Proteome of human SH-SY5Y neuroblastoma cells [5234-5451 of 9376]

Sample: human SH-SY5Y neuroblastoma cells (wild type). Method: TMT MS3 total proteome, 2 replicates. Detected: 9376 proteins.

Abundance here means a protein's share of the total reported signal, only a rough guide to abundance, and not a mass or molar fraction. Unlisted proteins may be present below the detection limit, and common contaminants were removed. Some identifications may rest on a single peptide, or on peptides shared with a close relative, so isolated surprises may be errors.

Rank	Symbol	Protein	Abundance (ppm)	Found in
5234	PGS1	CDP-diacylglycerol--glycerol-3-phosphate 3-phosphatidyltransferase, mitochondrial	31	2/2
5235	CAMKMT	Calmodulin-lysine N-methyltransferase	31	2/2
5236	MCAT	Malonyl-CoA-acyl carrier protein transacylase, mitochondrial	31	2/2
5237	SEMA4D	Semaphorin-4D	31	2/2
5238	NAB2	NGFI-A-binding protein 2	31	2/2
5239	BSDC1	BSD domain-containing protein 1	31	2/2
5240	TOM1L1	TOM1-like protein 1	31	2/2
5241	ULK3	Serine/threonine-protein kinase ULK3	31	2/2
5242	DUS2	tRNA-dihydrouridine(20) synthase [NAD(P)+]-like	31	2/2
5243	CYBA	Cytochrome b-245 light chain	31	2/2
5244	SERPINB1	Leukocyte elastase inhibitor	31	2/2
5245	CCNB2	G2/mitotic-specific cyclin-B2	31	2/2
5246	CLSPN	Claspin	31	2/2
5247	RMND5A	E3 ubiquitin-protein transferase RMND5A	31	2/2
5248	NECAP2	Adaptin ear-binding coat-associated protein 2	31	2/2
5249	TDG	G/T mismatch-specific thymine DNA glycosylase	31	2/2
5250	REPIN1	DNA-binding protein REPIN1	31	2/2
5251	ECD	Protein ecdysoneless homolog	31	2/2
5252	DPY19L3	Protein C-mannosyl-transferase DPY19L3	31	2/2
5253	IGSF10	Immunoglobulin superfamily member 10	31	1/2
5254	BCL10	B-cell lymphoma/leukemia 10	31	2/2
5255	CRTC1	CREB-regulated transcription coactivator 1	31	2/2
5256	PALM3	Paralemmin-3	31	2/2
5257	ANXA4	Annexin A4	31	2/2
5258	TRNAU1AP	tRNA selenocysteine 1-associated protein 1	30	2/2
5259	ANKRD11	Ankyrin repeat domain-containing protein 11	30	2/2
5260	RAB3D	Ras-related protein Rab-3D	30	2/2
5261	TPP1	Tripeptidyl-peptidase 1	30	2/2
5262	RHBDD2	Rhomboid domain-containing protein 2	30	2/2
5263	SYNE3	Nesprin-3	30	2/2
5264	MSRA	Mitochondrial peptide methionine sulfoxide reductase	30	2/2
5265	ZBTB21	Zinc finger and BTB domain-containing protein 21	30	2/2
5266	TONSL	Tonsoku-like protein	30	2/2
5267	TTC39C	Tetratricopeptide repeat protein 39C	30	2/2
5268	PIAS2	E3 SUMO-protein ligase PIAS2	30	2/2
5269	ITFG1	T-cell immunomodulatory protein	30	2/2
5270	TP53BP2	Apoptosis-stimulating of p53 protein 2	30	2/2
5271	SMARCA2	SWI/SNF-related matrix-associated actin-dependent regulator of chromatin subfamily A member 2	30	2/2
5272	ELMO2	Engulfment and cell motility protein 2	30	2/2
5273	RAB28	Ras-related protein Rab-28	30	2/2
5274	TRAF3	TNF receptor-associated factor 3	30	2/2
5275	SPAG5	Sperm-associated antigen 5	30	2/2
5276	ECE1	Endothelin-converting enzyme 1	30	2/2
5277	FAM193A	Protein FAM193A	30	2/2
5278	DHX32	Putative pre-mRNA-splicing factor ATP-dependent RNA helicase DHX32	30	2/2
5279	ZNF24	Zinc finger protein 24	30	2/2
5280	NFKB1	Nuclear factor NF-kappa-B p105 subunit	30	2/2
5281	TTF1	Transcription termination factor 1	30	2/2
5282	SNX18	Sorting nexin-18	30	2/2
5283	LMO7	LIM domain only protein 7	30	2/2
5284	CABIN1	Calcineurin-binding protein cabin-1	30	2/2
5285	MTF2	Metal-response element-binding transcription factor 2	30	2/2
5286	FCHSD2	F-BAR and double SH3 domains protein 2	30	2/2
5287	SHPRH	E3 ubiquitin-protein ligase SHPRH	30	2/2
5288	PUDP	Pseudouridine-5'-phosphatase	30	2/2
5289	TTC33	Tetratricopeptide repeat protein 33	30	2/2
5290	ZFP62	Zinc finger protein 62 homolog	30	2/2
5291	SP3	Transcription factor Sp3	30	2/2
5292	IBA57	Iron-sulfur cluster assembly factor IBA57, mitochondrial	30	2/2
5293	UNC13C	Protein unc-13 homolog C	30	2/2
5294	PLXNB1	Plexin-B1	30	2/2
5295	SVBP	Small vasohibin-binding protein	30	2/2
5296	DAPK3	Death-associated protein kinase 3	30	2/2
5297	MRPL34	Large ribosomal subunit protein bL34m	30	2/2
5298	CHD5	Chromodomain-helicase-DNA-binding protein 5	30	2/2
5299	PPP2R5A	Serine/threonine-protein phosphatase 2A 56 kDa regulatory subunit alpha isoform	30	2/2
5300	SNRPD3	Small nuclear ribonucleoprotein Sm D3	30	2/2
5301	ZNF516	Zinc finger protein 516	30	2/2
5302	STRA6	Receptor for retinol uptake STRA6	30	2/2
5303	ANKZF1	tRNA endonuclease ANKZF1	30	2/2
5304	NDUFB4	NADH dehydrogenase [ubiquinone] 1 beta subcomplex subunit 4	30	2/2
5305	MPP2	MAGUK p55 subfamily member 2	30	2/2
5306	PURG	Purine-rich element-binding protein gamma	30	2/2
5307	COX7B	Cytochrome c oxidase subunit 7B, mitochondrial	30	2/2
5308	ITPRID2	Protein ITPRID2	30	2/2
5309	TTC17	Tetratricopeptide repeat protein 17	30	2/2
5310	INO80E	INO80 complex subunit E	30	2/2
5311	SCYL3	Protein-associating with the carboxyl-terminal domain of ezrin	30	2/2
5312	PSEN1	Presenilin-1	30	2/2
5313	GLMN	Glomulin	30	2/2
5314	MLLT6	Protein AF-17	30	2/2
5315	CNST	Consortin	30	2/2
5316	GRK6	G protein-coupled receptor kinase 6	30	2/2
5317	DDR2	Discoidin domain-containing receptor 2	30	2/2
5318	MMS22L	Protein MMS22-like	30	2/2
5319	TRAF3IP1	TRAF3-interacting protein 1	30	2/2
5320	EML2	Echinoderm microtubule-associated protein-like 2	30	2/2
5321	ATP6V0C	V-type proton ATPase 16 kDa proteolipid subunit c	30	2/2
5322	R3HDM1	R3H domain-containing protein 1	30	2/2
5323	TUBB2B	Tubulin beta-2B chain	30	2/2
5324	PLEKHA1	Pleckstrin homology domain-containing family A member 1	29	2/2
5325	LACTB	Serine beta-lactamase-like protein LACTB, mitochondrial	29	2/2
5326	RNF31	E3 ubiquitin-protein ligase RNF31	29	2/2
5327	CLSTN1	Calsyntenin-1	29	2/2
5328	HCK	Tyrosine-protein kinase HCK	29	1/2
5329	SEMA3C	Semaphorin-3C	29	2/2
5330	CMC4	Cx9C motif-containing protein 4	29	2/2
5331	PDK2	[Pyruvate dehydrogenase (acetyl-transferring)] kinase isozyme 2, mitochondrial	29	2/2
5332	UBE2J2	Ubiquitin-conjugating enzyme E2 J2	29	2/2
5333	GRAMD1A	Protein Aster-A	29	2/2
5334	NDUFB7	NADH dehydrogenase [ubiquinone] 1 beta subcomplex subunit 7	29	2/2
5335	ICE2	Little elongation complex subunit 2	29	2/2
5336	GATAD1	GATA zinc finger domain-containing protein 1	29	2/2
5337	MICOS10	MICOS complex subunit MIC10	29	2/2
5338	SYT7	Synaptotagmin-7	29	2/2
5339	ITM2C	Integral membrane protein 2C	29	2/2
5340	PHLPP1	PH domain leucine-rich repeat-containing protein phosphatase 1	29	1/2
5341	SERF2	Small EDRK-rich factor 2	29	2/2
5342	CCNYL1	Cyclin-Y-like protein 1	29	2/2
5343	RAP2A	Ras-related protein Rap-2a	29	2/2
5344	POMT1	Protein O-mannosyl-transferase 1	29	2/2
5345	TMEM245	Transmembrane protein 245	29	2/2
5346	SLC39A7	Zinc transporter SLC39A7	29	2/2
5347	ITGA3	Integrin alpha-3	29	2/2
5348	PEAK1	Inactive tyrosine-protein kinase PEAK1	29	2/2
5349	PEG10	Retrotransposon-derived protein PEG10	29	2/2
5350	LZTS1	Leucine zipper putative tumor suppressor 1	29	2/2
5351	MMGT1	ER membrane protein complex subunit 5	29	2/2
5352	LMOD1	Leiomodin-1	29	1/2
5353	GAL	Galanin peptides	29	2/2
5354	DGCR8	Microprocessor complex subunit DGCR8	29	2/2
5355	WWOX	WW domain-containing oxidoreductase	29	2/2
5356	MFSD11	UNC93-like protein MFSD11	29	2/2
5357	ETNK1	Ethanolamine kinase 1	29	2/2
5358	CCDC59	Thyroid transcription factor 1-associated protein 26	29	2/2
5359	DENND5B	DENN domain-containing protein 5B	29	2/2
5360	SKP2	S-phase kinase-associated protein 2	29	2/2
5361	KNL1	Outer kinetochore KNL1 complex subunit KNL1	29	2/2
5362	SH3BGRL2	SH3 domain-binding glutamic acid-rich-like protein 2	29	2/2
5363	RALGPS2	Ras-specific guanine nucleotide-releasing factor RalGPS2	29	1/2
5364	IMPACT	Protein IMPACT	29	2/2
5365	METTL5	rRNA N(6)-adenosine-methyltransferase METTL5	29	2/2
5366	FHIP2A	FHF complex subunit HOOK interacting protein 2A	29	2/2
5367	COMMD4	COMM domain-containing protein 4	29	2/2
5368	ERF	ETS domain-containing transcription factor ERF	29	2/2
5369	ESPN	Espin	29	2/2
5370	DDHD1	Phospholipase DDHD1	29	2/2
5371	SFXN4	Sideroflexin-4	29	2/2
5372	DPH1	2-(3-amino-3-carboxypropyl)histidine synthase subunit 1	29	2/2
5373	XIRP1	Xin actin-binding repeat-containing protein 1	29	1/2
5374	RRAS2	Ras-related protein R-Ras2	29	2/2
5375	LIG4	DNA ligase 4	29	2/2
5376	ATG4C	Cysteine protease ATG4C	29	2/2
5377	POLG	DNA polymerase subunit gamma-1	29	2/2
5378	MAGI3	Membrane-associated guanylate kinase, WW and PDZ domain-containing protein 3	29	2/2
5379	PKNOX1	Homeobox protein PKNOX1	29	2/2
5380	MANEAL	Glycoprotein endo-alpha-1,2-mannosidase-like protein	29	2/2
5381	CUTC	Copper homeostasis protein cutC homolog	29	2/2
5382	CDK19	Cyclin-dependent kinase 19	28	2/2
5383	TEAD2	Transcriptional enhancer factor TEF-4	28	2/2
5384	ALS2	Alsin	28	2/2
5385	MTHFSD	Methenyltetrahydrofolate synthase domain-containing protein	28	2/2
5386	HRAS	GTPase HRas	28	2/2
5387	C11orf68	UPF0696 protein C11orf68	28	2/2
5388	KLF16	Krueppel-like factor 16	28	2/2
5389	ORMDL1	ORM1-like protein 1	28	2/2
5390	ALG6	Dolichyl pyrophosphate Man9GlcNAc2 alpha-1,3-glucosyltransferase	28	2/2
5391	C3	Complement C3	28	2/2
5392	HAUS4	HAUS augmin-like complex subunit 4	28	2/2
5393	HS2ST1	Heparan sulfate 2-O-sulfotransferase 1	28	2/2
5394	HLA-A	HLA class I histocompatibility antigen, A alpha chain	28	2/2
5395	ANKRD54	Ankyrin repeat domain-containing protein 54	28	2/2
5396	ARNT	Aryl hydrocarbon receptor nuclear translocator	28	2/2
5397	MT-ATP6	ATP synthase F(0) complex subunit a	28	2/2
5398	ANKRD27	Ankyrin repeat domain-containing protein 27	28	2/2
5399	LAMA5	Laminin subunit alpha-5	28	2/2
5400	UGT3A1	UDP-glucuronosyltransferase 3A1	28	1/2
5401	GIGYF1	GRB10-interacting GYF protein 1	28	2/2
5402	NFX1	Transcriptional repressor NF-X1	28	2/2
5403	SIPA1L2	Signal-induced proliferation-associated 1-like protein 2	28	2/2
5404	MAPK14	Mitogen-activated protein kinase 14	28	2/2
5405	PLCL1	Inactive phospholipase C-like protein 1	28	2/2
5406	ERAL1	GTPase Era, mitochondrial	28	2/2
5407	CYLD	Ubiquitin carboxyl-terminal hydrolase CYLD	28	2/2
5408	GAB1	GRB2-associated-binding protein 1	28	2/2
5409	DPP6	A-type potassium channel modulatory protein DPP6	28	2/2
5410	RAB31	Ras-related protein Rab-31	28	2/2
5411	CDK2AP1	Cyclin-dependent kinase 2-associated protein 1	28	2/2
5412	PRAF2	PRA1 family protein 2	28	2/2
5413	DIP2A	Disco-interacting protein 2 homolog A	28	2/2
5414	GINS3	DNA replication complex GINS protein PSF3	28	2/2
5415	LRP11	Low-density lipoprotein receptor-related protein 11	28	2/2
5416	COQ8B	Atypical kinase COQ8B, mitochondrial	28	2/2
5417	CNOT8	CCR4-NOT transcription complex subunit 8	28	2/2
5418	RRAGC	Ras-related GTP-binding protein C	28	2/2
5419	DAD1	Dolichyl-diphosphooligosaccharide--protein glycosyltransferase subunit DAD1	28	2/2
5420	PCDHGC3	Protocadherin gamma-C3	28	2/2
5421	ANKRD26	Ankyrin repeat domain-containing protein 26	28	2/2
5422	MGAT5	Alpha-1,6-mannosylglycoprotein 6-beta-N-acetylglucosaminyltransferase A	28	2/2
5423	TMEM100	Transmembrane protein 100	28	1/2
5424	RNF41	E3 ubiquitin-protein ligase NRDP1	28	2/2
5425	MKRN1	E3 ubiquitin-protein ligase makorin-1	28	2/2
5426	XPO6	Exportin-6	28	2/2
5427	CNTLN	Centlein	28	2/2
5428	POLD2	DNA polymerase delta subunit 2	28	2/2
5429	CRBN	Protein cereblon	28	2/2
5430	C1orf21	Uncharacterized protein C1orf21	28	2/2
5431	TXNIP	Thioredoxin-interacting protein	28	2/2
5432	PPP2R5C	Serine/threonine-protein phosphatase 2A 56 kDa regulatory subunit gamma isoform	28	2/2
5433	PGAP4	GPI-N-acetylgalactosamine transferase PGAP4	28	2/2
5434	GPAT4	Glycerol-3-phosphate acyltransferase 4	28	2/2
5435	SAT2	Thialysine N-epsilon-acetyltransferase	28	2/2
5436	CCDC134	Coiled-coil domain-containing protein 134	27	2/2
5437	ATXN1L	Ataxin-1-like	27	2/2
5438	ZFX	Zinc finger X-chromosomal protein	27	2/2
5439	COMMD6	COMM domain-containing protein 6	27	2/2
5440	MZT2B	Mitotic-spindle organizing protein 2B	27	2/2
5441	NR2C1	Nuclear receptor subfamily 2 group C member 1	27	2/2
5442	PARS2	Probable proline--tRNA ligase, mitochondrial	27	2/2
5443	SLC7A5	Large neutral amino acids transporter small subunit 1	27	2/2
5444	PAXIP1	PAX-interacting protein 1	27	2/2
5445	C3orf38	Uncharacterized protein C3orf38	27	2/2
5446	NUDT16L1	Tudor-interacting repair regulator protein	27	2/2
5447	PAN3	PAN2-PAN3 deadenylation complex subunit PAN3	27	2/2
5448	RABIF	Guanine nucleotide exchange factor MSS4	27	2/2
5449	HAUS5	HAUS augmin-like complex subunit 5	27	2/2
5450	DHRS7B	Dehydrogenase/reductase SDR family member 7B	27	2/2
5451	DAPK1	Death-associated protein kinase 1	27	2/2